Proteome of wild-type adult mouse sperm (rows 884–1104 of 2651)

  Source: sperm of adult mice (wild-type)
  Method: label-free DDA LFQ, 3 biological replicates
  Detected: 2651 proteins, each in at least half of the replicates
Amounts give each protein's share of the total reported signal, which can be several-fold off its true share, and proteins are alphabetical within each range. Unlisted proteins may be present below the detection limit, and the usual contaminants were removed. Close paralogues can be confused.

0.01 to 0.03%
gene,protein
4930544G11Rik,RIKEN cDNA 4930544G11 gene
Acaa1a/Acaa1b,"3-ketoacyl-CoA thiolase A, peroxisomal"
Acad12,"Acyl-Coenzyme A dehydrogenase family, member 12"
Acp6,Lysophosphatidic acid phosphatase type 6
Actr3,Actin-related protein 3
Adam34,A disintegrin and metallopeptidase domain 34
Ahnak,AHNAK nucleoprotein
Akr1c19,"Aldo-keto reductase family 1, member C19"
Aldh1a2,Retinal dehydrogenase 2
Anxa6,Annexin A6
Arf6,ADP-ribosylation factor 6
Arpc4,Actin-related protein 2/3 complex subunit 4
Arxes2/Arxes1,Adipocyte-related X-chromosome expressed sequence 2
Blvrb,Flavin reductase (NADPH)
Bola3,BolA-like protein 3
Bptf,Bromodomain PHD finger transcription factor
Bspry,B box and SPRY domain-containing protein
Chchd3,MICOS complex subunit Mic19
Ckap4,Cytoskeleton-associated protein 4
Clic1,Chloride intracellular channel protein 1
Comt,Catechol O-methyltransferase
Cpvl,Probable serine carboxypeptidase CPVL
Creld2,Protein disulfide isomerase Creld2
Cse1l,Exportin-2
Ctsb,Cathepsin B
Dars1,"Aspartate--tRNA ligase, cytoplasmic"
Defb43,Beta-defensin 43
Defb9,Beta-defensin 9
Dnaja2,DnaJ homolog subfamily A member 2
Dynll2,"Dynein light chain 2, cytoplasmic"
Echdc1,Ethylmalonyl-CoA decarboxylase
Eddm13,Epididymal protein 13
Efr3a,Protein EFR3 homolog A
Ehhadh,Peroxisomal bifunctional enzyme
Eif4a1,Eukaryotic initiation factor 4A-I
Eif6,Eukaryotic translation initiation factor 6
Epcam,Epithelial cell adhesion molecule
Erh,Enhancer of rudimentary homolog
Fam3c,Protein FAM3C
Galnt3,Polypeptide N-acetylgalactosaminyltransferase 3
Garin5b,Golgi associated RAB2 interactor family member 5B
Gdpd4,Glycerophosphodiester phosphodiesterase domain-containing protein 4
Gk,Glycerol kinase
Glb1l,Beta-galactosidase-1-like protein
Glb1l2,Beta-galactosidase-1-like protein 2
Glg1,Golgi apparatus protein 1
Gnai2,Guanine nucleotide-binding protein G(i) subunit alpha-2
Gnb2,Guanine nucleotide-binding protein G(I)/G(S)/G(T) subunit beta-2
Gsta3,Glutathione S-transferase A3
Gsta4,Glutathione S-transferase A4
Hdac6,Protein deacetylase HDAC6
Hdhd3,Haloacid dehalogenase-like hydrolase domain-containing protein 3
Hmox2,Heme oxygenase 2
Hpdl,4-hydroxyphenylpyruvate dioxygenase-like protein
Hspa4,Heat shock 70 kDa protein 4
Htatip2,Protein HTATIP2
Huwe1,E3 ubiquitin-protein ligase HUWE1
Isca2,"Iron-sulfur cluster assembly 2 homolog, mitochondrial"
Isyna1,Inositol-3-phosphate synthase 1
Klhl10,Kelch-like protein 10
Lars2,"Probable leucine--tRNA ligase, mitochondrial"
Lcp1,Plastin-2
Lgals3,Galectin-3
Lipf,Gastric triacylglycerol lipase
Lrrc59,Leucine-rich repeat-containing protein 59
Lypd9,LY6/PLAUR domain containing 9
Lypla1,Acyl-protein thioesterase 1
Magt1,Dolichyl-diphosphooligosaccharide--protein glycosyltransferase subunit MAGT1
Mccc2,"Methylcrotonoyl-CoA carboxylase beta chain, mitochondrial"
Mix23,Protein MIX23
Mlec,Malectin
Mme,Neprilysin
Mroh1,Maestro heat-like repeat-containing protein family member 1
Ms4a5,"Membrane-spanning 4-domains, subfamily A, member 5"
Mtch1,Mitochondrial carrier homolog 1
Mthfd2,"Bifunctional methylenetetrahydrofolate dehydrogenase/cyclohydrolase, mitochondrial"
Mycbp,c-Myc-binding protein
Myh3/Myh2/Myh7/…,Myosin-3
Myo1b,Unconventional myosin-Ib
Nae1,NEDD8-activating enzyme E1 regulatory subunit
Ndufa11,NADH dehydrogenase [ubiquinone] 1 alpha subcomplex subunit 11
Ndufb3,NADH dehydrogenase [ubiquinone] 1 beta subcomplex subunit 3
Ndufv2,"NADH dehydrogenase [ubiquinone] flavoprotein 2, mitochondrial"
Nme8,Thioredoxin domain-containing protein 3
Npepps,Puromycin-sensitive aminopeptidase
Npm1,Nucleophosmin
Nt5c1b,Cytosolic 5'-nucleotidase 1B
Nudt16l2,U8 snoRNA-decapping enzyme
Nup210l,Nuclear pore membrane glycoprotein 210-like
Ociad1,OCIA domain-containing protein 1
Pa2g4,Proliferation-associated protein 2G4
Pam16,Mitochondrial import inner membrane translocase subunit TIM16
Pdcd5,Programmed cell death protein 5
Pdpr,"Pyruvate dehydrogenase phosphatase regulatory subunit, mitochondrial"
Pgam5,"Serine/threonine-protein phosphatase PGAM5, mitochondrial"
Phgdh,D-3-phosphoglycerate dehydrogenase
Pitpna,Phosphatidylinositol transfer protein alpha isoform
Pitrm1,"Presequence protease, mitochondrial"
Plcd4,"1-phosphatidylinositol 4,5-bisphosphate phosphodiesterase delta-4"
Ppp4c,Serine/threonine-protein phosphatase 4 catalytic subunit
Ppp4r1,Serine/threonine-protein phosphatase 4 regulatory subunit 1
Prss43,Serine protease 43
Ptov1/Med25,Prostate tumor-overexpressed gene 1 protein homolog
Rab10,Ras-related protein Rab-10
Rab1b,Ras-related protein Rab-1B
Rab5c,Ras-related protein Rab-5C
Rab7a,Ras-related protein Rab-7a
Ranbp17,Ran-binding protein 17
Rbm25,RNA-binding protein 25
Rbx1,E3 ubiquitin-protein ligase RBX1
Rer1,Protein RER1
Rmdn1,Regulator of microtubule dynamics protein 1
Rpl10a,Large ribosomal subunit protein uL1
Rpl17,Large ribosomal subunit protein uL22
Rpl23a,Large ribosomal subunit protein uL23
Rpl30,Large ribosomal subunit protein eL30
Rpl32,Large ribosomal subunit protein eL32
Rpl35a,Large ribosomal subunit protein eL33
Rplp1,Large ribosomal subunit protein P1
Rps10,Small ribosomal subunit protein eS10
Rps13,Small ribosomal subunit protein uS15
Rpsa,Small ribosomal subunit protein uS2
Sacm1l,Phosphatidylinositol-3-phosphatase SAC1
Sec11a,Signal peptidase complex catalytic subunit SEC11A
Sfxn3,Sideroflexin-3
Slc16a1,Monocarboxylate transporter 1
Slc25a11,Mitochondrial 2-oxoglutarate/malate carrier protein
Slc25a35,Solute carrier family 25 member 35
Slc26a8,Testis anion transporter 1
Slc27a2,Long-chain fatty acid transport protein 2
Slc8a2,Sodium/calcium exchanger 2
Slco6c1,Solute carrier organic anion transporter family member 6C1
Spata20,Spermatogenesis-associated protein 20
Spcs3,Signal peptidase complex subunit 3
Sqor,"Sulfide:quinone oxidoreductase, mitochondrial"
Stard10,START domain-containing protein 10
Stoml2,"Stomatin-like protein 2, mitochondrial"
Suclg2,"Succinate--CoA ligase [GDP-forming] subunit beta, mitochondrial"
Tagln2,Transgelin-2
Tamm41,"Phosphatidate cytidylyltransferase, mitochondrial"
Tapbp,Tapasin
Tex54,Testis-expressed protein 54
Thop1,Thimet oligopeptidase
Timm13,Mitochondrial import inner membrane translocase subunit Tim13
Tm9sf2,Transmembrane 9 superfamily member 2
Tmco2,Transmembrane and coiled-coil domain-containing protein 2
Tmem126a,Transmembrane protein 126A
Tmem38b,Trimeric intracellular cation channel type B
Tomm22,Mitochondrial import receptor subunit TOM22 homolog
Tpm3-rs7,"Tropomyosin 3, related sequence 7"
Ttc39d,Tetratricopeptide repeat domain 39D
Tuba1b,Tubulin alpha-1B chain
Txnrd1,"Thioredoxin reductase 1, cytoplasmic"
Ubl4a,Ubiquitin-like protein 4A
Ubqln1,Ubiquilin-1
Uchl5,Ubiquitin carboxyl-terminal hydrolase isozyme L5
Vps13a,Intermembrane lipid transfer protein VPS13A
Wdr1,WD repeat-containing protein 1
Ywhag,14-3-3 protein gamma
Zmpste24,CAAX prenyl protease 1 homolog

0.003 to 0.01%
gene,protein
Abhd12,Lysophosphatidylserine lipase ABHD12
Acadl,"Long-chain specific acyl-CoA dehydrogenase, mitochondrial"
Agpat3,1-acyl-sn-glycerol-3-phosphate acyltransferase gamma
Arrdc5,Arrestin domain-containing protein 5
Atp6v1g1,V-type proton ATPase subunit G 1
Bag1,BAG family molecular chaperone regulator 1
Bola1,BolA-like protein 1
Cap1,Adenylyl cyclase-associated protein 1
Catsperz,Cation channel sperm-associated auxiliary subunit zeta
Cklf,Chemokine-like factor
Clca3a1,Calcium-activated chloride channel regulator 3A-1
Csnk2a1,Casein kinase II subunit alpha
Dazap1,DAZ-associated protein 1
Dhodh,"Dihydroorotate dehydrogenase (quinone), mitochondrial"
Dnali1,Axonemal dynein light intermediate polypeptide 1
Eef1b,Elongation factor 1-beta
Flna,Filamin-A
G6pc3,Glucose-6-phosphatase 3
Gdpd1,Lysophospholipase D GDPD1
Glo1,Lactoylglutathione lyase
Golga5,Golgin subfamily A member 5
Gsn,Gelsolin
Ide,Insulin-degrading enzyme
Kdsr,3-ketodihydrosphingosine reductase
Lgals1,Galectin-1
Lipe,Hormone-sensitive lipase
Ly6k,Lymphocyte antigen 6K
Mpdu1,Mannose-P-dolichol utilization defect 1 protein
Ms4a14,"Membrane-spanning 4-domains, subfamily A, member 14"
Mtch2,Mitochondrial carrier homolog 2
Napa,Alpha-soluble NSF attachment protein
Ncam1,Neural cell adhesion molecule 1
Nif3l1,NIF3-like protein 1
Nipsnap1,Protein NipSnap homolog 1
Nipsnap3b,Protein NipSnap homolog 3B
Nsf,Vesicle-fusing ATPase
Psma7,Proteasome subunit alpha type-7
Ptgs2,Prostaglandin G/H synthase 2
Rab8a,Ras-related protein Rab-8A
Rad23a,UV excision repair protein RAD23 homolog A
Rpl13,Large ribosomal subunit protein eL13
Rps15,Small ribosomal subunit protein uS19
Rps9,Small ribosomal subunit protein uS4
Rrbp1,Ribosome-binding protein 1
Serpinb6,Serpin B6
Shmt1,"Serine hydroxymethyltransferase, cytosolic"
Slc22a14,Solute carrier family 22 member 14
Sltm,SAFB-like transcription modulator
Spink14,"Predicted gene, EG433178"
Sppl2b,Signal peptide peptidase-like 2B
Srprb,Signal recognition particle receptor subunit beta
Ssr1,Translocon-associated protein subunit alpha
Stx7,Syntaxin-7
Tln1,Talin-1
Tmsb4x,Thymosin beta-4
Trpm7,Transient receptor potential cation channel subfamily M member 7
Tubb2a,Tubulin beta-2A chain
Txnrd2,"Thioredoxin reductase 2, mitochondrial"
Ube2l3,Ubiquitin-conjugating enzyme E2 L3
Ube2m,NEDD8-conjugating enzyme Ubc12
Ubl4b,Ubiquitin-like protein 4B